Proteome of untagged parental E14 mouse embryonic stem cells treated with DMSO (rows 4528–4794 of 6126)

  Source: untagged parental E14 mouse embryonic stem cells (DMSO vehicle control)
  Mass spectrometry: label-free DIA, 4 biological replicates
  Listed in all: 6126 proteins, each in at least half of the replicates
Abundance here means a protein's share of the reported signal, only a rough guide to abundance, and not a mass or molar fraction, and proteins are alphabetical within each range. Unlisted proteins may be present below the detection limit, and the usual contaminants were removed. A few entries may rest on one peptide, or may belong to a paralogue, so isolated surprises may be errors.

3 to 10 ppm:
  Aasdhppt (L-aminoadipate-semialdehyde dehydrogenase-phosphopantetheinyl transferase) [Q9CQF6]
  Abcb7 (Iron-sulfur clusters transporter ABCB7, mitochondrial) [Q61102]
  Abcg2 (Broad substrate specificity ATP-binding cassette transporter ABCG2) [Q7TMS5]
  Adss1/Adss2 (Adenylosuccinate synthetase isozyme 1) [P28650]
  Ak3 (GTP:AMP phosphotransferase AK3, mitochondrial) [Q9WTP7]
  Akr1b7/Akr1b8 (Aldo-keto reductase family 1 member B7) [P21300]
  Ankrd49 (Ankyrin repeat domain-containing protein 49) [Q8VE42]
  Ankzf1 (tRNA endonuclease ANKZF1) [Q80UU1]
  Ap3m1 (AP-3 complex subunit mu-1) [Q9JKC8]
  Arfgef1 (Brefeldin A-inhibited guanine nucleotide-exchange protein 1) [G3X9K3]
  Arhgap32 (Rho GTPase-activating protein 32) [Q811P8]
  Arid4b (AT-rich interactive domain-containing protein 4B) [A2CG63]
  Atp2a3 (Sarcoplasmic/endoplasmic reticulum calcium ATPase 3) [Q64518]
  Aurkc (Aurora kinase C) [O88445]
  B3GNT2 (N-acetyllactosaminide beta-1,3-N-acetylglucosaminyltransferase 2) [Q9Z222]
  Bcar1 (Breast cancer anti-estrogen resistance protein 1) [Q61140]
  Birc5 (Baculoviral IAP repeat-containing protein 5) [O70201]
  Blmh (Bleomycin hydrolase) [Q8R016]
  Bnip1 (Vesicle transport protein SEC20) [Q6QD59]
  Bnip3l (BCL2/adenovirus E1B 19 kDa protein-interacting protein 3-like) [Q9Z2F7]
  Brca2 (Breast cancer type 2 susceptibility protein homolog) [P97929]
  Bsdc1 (BSD domain-containing protein 1) [Q80Y55]
  Caap1 (Caspase activity and apoptosis inhibitor 1) [Q8VDY9]
  Calb2 (Calretinin) [Q08331]
  Cars2 (Probable cysteine--tRNA ligase, mitochondrial) [Q8BYM8]
  Ccdc174 (Coiled-coil domain-containing protein 174) [Q3U155]
  Ccdc77 (Coiled-coil domain-containing protein 77) [Q9CZH8]
  Ccdc85c (Coiled-coil domain-containing protein 85C) [E9Q6B2]
  Cdan1 (Codanin-1) [Q8CC12]
  Cdk5rap3 (CDK5 regulatory subunit-associated protein 3) [Q99LM2]
  Cds2 (Phosphatidate cytidylyltransferase 2) [Q99L43]
  Cemip2 (Cell surface hyaluronidase) [Q5FWI3]
  Cenpt (Centromere protein T) [Q3TJM4]
  Cep170 (Centrosomal protein of 170 kDa) [Q6A065]
  Cep78 (Centrosomal protein of 78 kDa) [Q6IRU7]
  Cfap418 (Cilia- and flagella-associated protein 418) [Q3UJP5]
  Chm (Rab proteins geranylgeranyltransferase component A 1) [Q9QXG2]
  Chp1 (Calcineurin B homologous protein 1) [P61022]
  Ciao3 (Cytosolic iron-sulfur assembly component 3) [Q7TMW6]
  Cmc1 (COX assembly mitochondrial protein homolog) [Q9CPZ8]
  COA4 (Cytochrome c oxidase assembly factor 4 homolog, mitochondrial) [Q8BT51]
  Col18a1 (Collagen alpha-1(XVIII) chain) [P39061]
  Cox14 (Cytochrome c oxidase assembly protein COX14) [Q8BH51]
  Cpped1 (Serine/threonine-protein phosphatase CPPED1) [Q8BFS6]
  Cpt2 (Carnitine O-palmitoyltransferase 2, mitochondrial) [P52825]
  Crls1 (Cardiolipin synthase (CMP-forming)) [Q80ZM8]
  Cspp1 (Centrosome and spindle pole associated protein 1) [B2RX88]
  Ctc1 (CST complex subunit CTC1) [Q5SUQ9]
  Ctps2 (CTP synthase 2) [P70303]
  Cul4a (Cullin-4A) [Q3TCH7]
  Custos (Protein CUSTOS) [Q3UY34]
  Diaph3 (Protein diaphanous homolog 3) [Q9Z207]
  Dnmt3b (DNA (cytosine-5)-methyltransferase 3B) [O88509]
  Dpcd (Protein DPCD) [Q8BPA8]
  Dsn1 (Kinetochore-associated protein DSN1 homolog) [Q9CYC5]
  Dusp12 (Dual specificity protein phosphatase 12) [Q9D0T2]
  Dynll2 (Dynein light chain 2, cytoplasmic) [Q9D0M5]
  E0CYV9 (Uncharacterized protein C4orf54 homolog)
  Ecsit (Evolutionarily conserved signaling intermediate in Toll pathway, mitochondrial) [Q9QZH6]
  Edem3 (ER degradation-enhancing alpha-mannosidase-like protein 3) [Q2HXL6]
  Edrf1 (Erythroid differentiation-related factor 1) [Q6GQV7]
  Eef1akmt1 (EEF1A lysine methyltransferase 1) [Q9CY45]
  Ehbp1 (EH domain-binding protein 1) [Q69ZW3]
  Eid2 (EP300-interacting inhibitor of differentiation 2) [Q6X7S9]
  Emc3 (ER membrane protein complex subunit 3) [Q99KI3]
  Epc1 (Enhancer of polycomb homolog 1) [Q8C9X6]
  Eps15 (Epidermal growth factor receptor substrate 15) [P42567]
  Esrp2 (Epithelial splicing regulatory protein 2) [Q8K0G8]
  Exoc2 (Exocyst complex component 2) [Q9D4H1]
  Fgfr1op2 (FGFR1 oncogene partner 2 homolog) [Q9CRA9]
  Fn3krp (Ketosamine-3-kinase) [Q8K274]
  Folr1 (Folate receptor alpha) [P35846]
  Foxk1/Foxk2 (Forkhead box protein K1) [P42128]
  Foxo3 (Forkhead box protein O3) [Q9WVH4]
  Fra10ac1 (Protein FRA10AC1 homolog) [Q8BP78]
  Gas2l3 (GAS2-like protein 3) [Q3UWW6]
  Gdf3 (Growth/differentiation factor 3) [Q07104]
  Ggh (Gamma-glutamyl hydrolase) [Q9Z0L8]
  Ggt1 (Glutathione hydrolase 1 proenzyme) [Q60928]
  Gid8 (Glucose-induced degradation protein 8 homolog) [Q9D7M1]
  Gjc1 (Gap junction gamma-1 protein) [P28229]
  Glrb (Glycine receptor subunit beta) [P48168]
  Gm2a (Ganglioside GM2 activator) [Q60648]
  Gng3 (Guanine nucleotide-binding protein G(I)/G(S)/G(O) subunit gamma-3) [P63216]
  Golt1b (Vesicle transport protein GOT1B) [Q9CR60]
  Gon4l (GON-4-like protein) [Q9DB00]
  Gosr1 (Golgi SNAP receptor complex member 1) [O88630]
  Gpbp1 (Vasculin) [Q6NXH3]
  Gpc4 (Glypican-4) [P51655]
  Gpd1l (Glycerol-3-phosphate dehydrogenase 1-like protein) [Q3ULJ0]
  Gpr107 (Protein GPR107) [Q8BUV8]
  Grb7 (Growth factor receptor-bound protein 7) [Q03160]
  Grk6 (G protein-coupled receptor kinase 6) [O70293]
  Grtp1 (Growth hormone-regulated TBC protein 1) [Q9D3N8]
  Gtf2h1 (General transcription factor IIH subunit 1) [Q9DBA9]
  H3c1/H3c2 (Histone H3.1) [P68433]
  Hacd3 (Very-long-chain (3R)-3-hydroxyacyl-CoA dehydratase 3) [Q8K2C9]
  Hars2 (Histidine--tRNA ligase, mitochondrial) [Q99KK9]
  Haus7 (HAUS augmin-like complex subunit 7) [Q8BKT8]
  Hectd3 (E3 ubiquitin-protein ligase HECTD3) [Q3U487]
  Herc2 (E3 ubiquitin-protein ligase HERC2) [Q4U2R1]
  Htt (Huntingtin) [P42859]
  Ice2 (Little elongation complex subunit 2) [Q3UZ18]
  Inip (SOSS complex subunit C) [Q3TXT3]
  Ino80d (INO80 complex subunit D) [Q66JY2]
  Ints8 (Integrator complex subunit 8) [Q80V86]
  Ip6k1 (Inositol hexakisphosphate kinase 1) [Q6PD10]
  Irag2 (Inositol 1,4,5-triphosphate receptor associated 2) [Q60664]
  Isoc2a (Isochorismatase domain-containing protein 2A) [P85094]
  Katnb1 (Katanin p80 WD40 repeat-containing subunit B1) [Q8BG40]
  Kdm6a (Lysine-specific demethylase 6A) [O70546]
  Khdrbs3 (KH domain-containing, RNA-binding, signal transduction-associated protein 3) [Q9R226]
  Klf10 (Krueppel-like factor 10) [O89091]
  Kyat3 (Kynurenine--oxoglutarate transaminase 3) [Q71RI9]
  Lamb1 (Laminin subunit beta-1) [P02469]
  Lars2 (Probable leucine--tRNA ligase, mitochondrial) [Q8VDC0]
  Lin37 (Protein lin-37 homolog) [Q9D8N6]
  Lrba (Lipopolysaccharide-responsive and beige-like anchor protein) [Q9ESE1]
  Lrch2 (Leucine-rich repeat and calponin homology domain-containing protein 2) [Q3UMG5]
  Lrrc42 (Leucine-rich repeat-containing protein 42) [Q8R2U7]
  Lrrfip2 (Leucine-rich repeat flightless-interacting protein 2) [Q91WK0]
  Mageh1 (Melanoma-associated antigen H1) [Q9NWG9]
  Map1lc3a (Microtubule-associated protein 1 light chain 3 alpha) [Q91VR7]
  Mapk7 (Mitogen-activated protein kinase 7) [Q9WVS8]
  Mapre2 (Microtubule-associated protein RP/EB family member 2) [Q8R001]
  Marf1 (Meiosis regulator and mRNA stability factor 1) [Q8BJ34]
  Mark3 (MAP/microtubule affinity-regulating kinase 3) [Q03141]
  Mbd4 (Methyl-CpG-binding domain protein 4) [Q9Z2D7]
  Mbnl2/Mbnl3/Mbnl1 (Muscleblind-like protein 2) [Q8C181]
  Mcrip2 (MAPK regulated corepressor interacting protein 2) [Q9CQB2]
  Med11 (Mediator of RNA polymerase II transcription subunit 11) [Q9D8C6]
  Med21 (Mediator of RNA polymerase II transcription subunit 21) [Q9CQ39]
  Med9 (Mediator of RNA polymerase II transcription subunit 9) [Q8VCS6]
  Memo1 (Protein MEMO1) [Q91VH6]
  Mettl26 (Methyltransferase-like 26) [Q9DCS2]
  Mib1 (E3 ubiquitin-protein ligase MIB1) [Q80SY4]
  Minpp1 (Multiple inositol polyphosphate phosphatase 1) [Q9Z2L6]
  Mplkip (M-phase-specific PLK1-interacting protein) [Q9D011]
  Mrpl34 (Large ribosomal subunit protein bL34m) [Q99N91]
  Mrrf (Ribosome-recycling factor, mitochondrial) [Q9D6S7]
  Mtrr (Methionine synthase reductase) [Q8C1A3]
  Mutyh (Adenine DNA glycosylase) [Q99P21]
  Mysm1 (Deubiquitinase MYSM1) [Q69Z66]
  Nabp2 (SOSS complex subunit B1) [Q8R2Y9]
  Nanos3 (Nanos homolog 3) [P60324]
  Nanp (N-acylneuraminate-9-phosphatase) [Q9CPT3]
  Nbr1 (Next to BRCA1 gene 1 protein) [P97432]
  Nceh1 (Neutral cholesterol ester hydrolase 1) [Q8BLF1]
  Nckipsd (NCK-interacting protein with SH3 domain) [Q9ESJ4]
  Nek4 (Serine/threonine-protein kinase Nek4) [Q9Z1J2]
  Nek9 (Serine/threonine-protein kinase Nek9) [Q8K1R7]
  Nfkb2 (Nuclear factor NF-kappa-B p100 subunit) [Q9WTK5]
  Nherf2 (Na(+)/H(+) exchange regulatory cofactor NHE-RF2) [Q9JHL1]
  Nip7 (60S ribosome subunit biogenesis protein NIP7 homolog) [Q9CXK8]
  Nktr (NK-tumor recognition protein) [P30415]
  Nol4l (Nucleolar protein 4-like) [Q6DIB4]
  Npepl1 (Probable aminopeptidase NPEPL1) [Q6NSR8]
  Nrbf2 (Nuclear receptor-binding factor 2) [Q8VCQ3]
  Nsl1 (Kinetochore-associated protein NSL1 homolog) [Q8K305]
  Nup37 (Nucleoporin Nup37) [Q9CWU9]
  Oxr1 (Oxidation resistance protein 1) [Q4KMM3]
  Paat (ATPase PAAT) [Q9D2Q3]
  Pdf (Peptide deformylase, mitochondrial) [S4R2K0]
  Pdzd8 (PDZ domain-containing protein 8) [B9EJ80]
  Peg3 (Paternally-expressed gene 3 protein) [Q3URU2]
  Pex6 (Peroxisomal ATPase PEX6) [Q99LC9]
  Pigt (GPI-anchor transamidase component PIGT) [Q8BXQ2]
  Pikfyve (1-phosphatidylinositol 3-phosphate 5-kinase) [Q9Z1T6]
  Pip4k2a (Phosphatidylinositol 5-phosphate 4-kinase type-2 alpha) [O70172]
  Pipox (Peroxisomal sarcosine oxidase) [Q9D826]
  Pknox1 (Homeobox protein PKNOX1) [O70477]
  Pla2g6 (85/88 kDa calcium-independent phospholipase A2) [P97819]
  Pole2 (DNA polymerase epsilon subunit 2) [O54956]
  Polg (DNA polymerase subunit gamma-1) [P54099]
  Polr2g (DNA-directed RNA polymerase II subunit RPB7) [P62488]
  Ppfibp1 (Liprin-beta-1) [Q8C8U0]
  Ppp1r1a (Protein phosphatase 1 regulatory subunit 1A) [Q9ERT9]
  Ppp2r5c (Serine/threonine-protein phosphatase 2A 56 kDa regulatory subunit gamma isoform) [Q60996]
  Prkaca (cAMP-dependent protein kinase catalytic subunit alpha) [P05132]
  Ptdss1 (Phosphatidylserine synthase 1) [Q99LH2]
  Pten (Phosphatidylinositol 3,4,5-trisphosphate 3-phosphatase and dual-specificity protein phosphatase PTEN) [O08586]
  Ptges2 (Prostaglandin E synthase 2) [Q8BWM0]
  Q6PIU9 (Uncharacterized protein FLJ45252 homolog)
  Rab23 (Ras-related protein Rab-23) [P35288]
  Rab3gap1 (Rab3 GTPase-activating protein catalytic subunit) [Q80UJ7]
  Rab3gap2 (Rab3 GTPase-activating protein non-catalytic subunit) [Q8BMG7]
  Rac2 (Ras-related C3 botulinum toxin substrate 2) [Q05144]
  Rap1gds1 (Rap1 GTPase-GDP dissociation stimulator 1) [E9Q912]
  Rbfa (Putative ribosome-binding factor A, mitochondrial) [Q6P3B9]
  Rbm15b (Putative RNA-binding protein 15B) [Q6PHZ5]
  Rc3h1 (Roquin-1) [Q4VGL6]
  Recql4 (ATP-dependent DNA helicase Q4) [Q75NR7]
  Retreg3 (Reticulophagy regulator 3) [Q9CQV4]
  Rhog (Rho-related GTP-binding protein RhoG) [P84096]
  Rmi1 (RecQ-mediated genome instability protein 1) [Q9D4G9]
  Rpia (Ribose-5-phosphate isomerase) [P47968]
  Rps6kb2 (Ribosomal protein S6 kinase beta-2) [Q9Z1M4]
  Rpusd4 (Pseudouridylate synthase RPUSD4, mitochondrial) [Q9CWX4]
  Rwdd1 (RWD domain-containing protein 1) [Q9CQK7]
  Scrn1 (Secernin-1) [Q9CZC8]
  Scyl2 (SCY1-like protein 2) [Q8CFE4]
  Sec11a (Signal peptidase complex catalytic subunit SEC11A) [Q9R0P6]
  Serpinb6 (Serpin B6) [Q60854]
  Sike1 (Suppressor of IKBKE 1) [Q9CPR7]
  Sil1 (Nucleotide exchange factor SIL1) [Q9EPK6]
  Siva1 (Apoptosis regulatory protein Siva) [O54926]
  Slc44a1 (Choline transporter-like protein 1) [Q6X893]
  Slc6a8 (Sodium- and chloride-dependent creatine transporter 1) [Q8VBW1]
  Smad2 (Mothers against decapentaplegic homolog 2) [Q62432]
  Spg7 (Mitochondrial inner membrane m-AAA protease component paraplegin) [Q3ULF4]
  Spire1 (Protein spire homolog 1) [Q52KF3]
  SPMIP6 (Sperm microtubule inner protein 6) [Q2MH31]
  Spp1 (Osteopontin) [P10923]
  Spty2d1 (Protein SPT2 homolog) [Q68FG3]
  Stag2 (Cohesin subunit SA-2) [O35638]
  Stxbp3 (Syntaxin-binding protein 3) [Q60770]
  Sulf2 (Extracellular sulfatase Sulf-2) [Q8CFG0]
  Sumf1 (Formylglycine-generating enzyme) [Q8R0F3]
  Sumo3 (Small ubiquitin-related modifier 3) [Q9Z172]
  Supt20h (Transcription factor SPT20 homolog) [Q7TT00]
  Synj2 (Synaptojanin-2) [Q9D2G5]
  Taf5 (Transcription initiation factor TFIID subunit 5) [Q8C092]
  Tbc1d1 (TBC1 domain family member 1) [Q60949]
  Tbc1d17 (TBC1 domain family member 17) [Q8BYH7]
  Tcf7 (Transcription factor 7) [Q00417]
  Tdg (G/T mismatch-specific thymine DNA glycosylase) [P56581]
  Tent2 (Poly(A) RNA polymerase GLD2) [Q91YI6]
  Tex14 (Inactive serine/threonine-protein kinase TEX14) [Q7M6U3]
  Tex264 (Testis-expressed protein 264 homolog) [E9Q137]
  Tlk1 (Serine/threonine-protein kinase tousled-like 1) [Q8C0V0]
  Tmed8 (Protein TMED8) [Q3UHI4]
  Tmem237 (Transmembrane protein 237) [Q3V0J1]
  Tor1b (Torsin-1B) [Q9ER41]
  Traf3ip2 (E3 ubiquitin ligase TRAF3IP2) [Q8N7N6]
  Traip (E3 ubiquitin-protein ligase TRAIP) [Q8VIG6]
  Trub2 (Pseudouridylate synthase TRUB2, mitochondrial) [Q91WG3]
  Ttc3 (E3 ubiquitin-protein ligase TTC3) [O88196]
  Ttc39b (Tetratricopeptide repeat protein 39B) [Q8BYY4]
  Tyw3 (tRNA wybutosine-synthesizing protein 3 homolog) [Q8BSA9]
  Ubac1 (Ubiquitin-associated domain-containing protein 1) [Q8VDI7]
  Ube3c (Ubiquitin-protein ligase E3C) [Q80U95]
  Uqcc5 (Ubiquinol-cytochrome c reductase complex assembly factor 5) [Q8C1Q6]
  Virma (Protein virilizer homolog) [A2AIV2]
  Vps13a (Intermembrane lipid transfer protein VPS13A) [Q5H8C4]
  Vps33a (Vacuolar protein sorting-associated protein 33A) [Q9D2N9]
  Vps35l (VPS35 endosomal protein-sorting factor-like) [Q8BWQ6]
  Vps37a (Vacuolar protein sorting-associated protein 37A) [Q8CHS8]
  Vps45 (Vacuolar protein sorting-associated protein 45) [P97390]
  Vps51 (Vacuolar protein sorting-associated protein 51 homolog) [Q3UVL4]
  Vrk2 (Serine/threonine-protein kinase VRK2) [Q8BN21]
  Vti1a (Vesicle transport through interaction with t-SNAREs homolog 1A) [O89116]
  Wdr83 (WD repeat domain-containing protein 83) [Q9DAJ4]
  Wipi2 (WD repeat domain phosphoinositide-interacting protein 2) [Q80W47]
  Wwtr1 (WW domain-containing transcription regulator protein 1) [Q9EPK5]
  Xpa (DNA repair protein complementing XP-A cells homolog) [Q64267]
  Yeats2 (YEATS domain-containing protein 2) [Q3TUF7]
  Yju2b (Probable splicing factor YJU2B) [Q9D516]
  Ypel5 (Protein yippee-like 5) [P62700]
  Zcchc17 (Zinc finger CCHC domain-containing protein 17) [Q9ESX4]
  Zdhhc18 (Palmitoyltransferase ZDHHC18) [Q5Y5T2]
  Zfand2b (AN1-type zinc finger protein 2B) [Q91X58]
  Zic1/Zic2/Zic3/… (Zinc finger protein ZIC 1) [P46684]
  Zmym5/Zmym2 (Zinc finger MYM-type protein 5) [Q3U2E2]
  Znf263 (Zinc finger protein 263) [Q8CF60]
  Znf318 (Zinc finger protein 318) [Q99PP2]
  Znf687 (Zinc finger protein 687) [Q9D2D7]
  Zranb3 (DNA annealing helicase and endonuclease ZRANB3) [Q6NZP1]